Pseudomonas putida PP_4305 Periplasmic thiosulfate-binding protein

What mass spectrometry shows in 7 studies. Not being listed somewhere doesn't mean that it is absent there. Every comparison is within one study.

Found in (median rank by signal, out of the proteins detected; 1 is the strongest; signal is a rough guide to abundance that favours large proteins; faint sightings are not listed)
cultured cells | rank 560 of 1900 (6 studies, 410 to 890)

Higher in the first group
cells of engineered Pseudomonas putida KT2440 strains | high sugar mixture vs glucose minimal medium, evolved strain LSM1 | 1.8-fold (n=4)
Pseudomonas putida KT2440 isoprenol-producing CRISPRi strains | CRISPRi of PP_0812, PP_0815 vs control strain | 1.5-fold (n=3)
Pseudomonas putida KT2440 isoprenol-producing CRISPRi strains | CRISPRi of PP_0812, PP_4189 vs control strain | 1.7-fold (n=3)
Pseudomonas putida KT2440 isoprenol-producing CRISPRi strains | CRISPRi of PP_0813, PP_0814 vs control strain | 1.9-fold (n=3)
Pseudomonas putida KT2440 isoprenol-producing CRISPRi strains | CRISPRi of PP_0813, PP_0815, PP_1317 vs control strain | 1.8-fold (n=3)

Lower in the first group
engineered Pseudomonas putida KT2440 strain 2162 cells | gacA deletion vs parent strain | 2-fold (n=4)
Pseudomonas putida KT2440 wild-type strain cultures | acetate vs glucose as carbon source | 3.2-fold (n=3)
Pseudomonas putida KT2440 wild-type strain cultures | glucose with acetate vs glucose alone | 2.4-fold (n=3)
Pseudomonas putida KT2440 engineered strain 2595 | 48 h vs 8 h in deepwell plates | 3.2-fold (n=3)
Pseudomonas putida KT2440 engineered strain 2595 | 48 h vs 8 h in tubes | 4.6-fold (n=3)
genome-reduced Pseudomonas putida KT2440 SEM1.4 cells grown on acetate minimal medium | gacA E197K and fabB L77P double mutant vs parental strain, both grown in 100 mM acetate | 5.7-fold (n=4)